**NCU00316 (Peroxisomal adenine nucleotide transporter 1) in Neurospora crassa [Q7RZP8]**

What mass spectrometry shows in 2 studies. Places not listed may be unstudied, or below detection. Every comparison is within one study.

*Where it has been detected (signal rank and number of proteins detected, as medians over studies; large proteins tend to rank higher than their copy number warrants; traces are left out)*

- mycelium  rank 1500 of 3600 (1 study)
- cultured cells  rank 1600 of 2800 (1 study)
- conidia  rank 2200 of 3600 (1 study)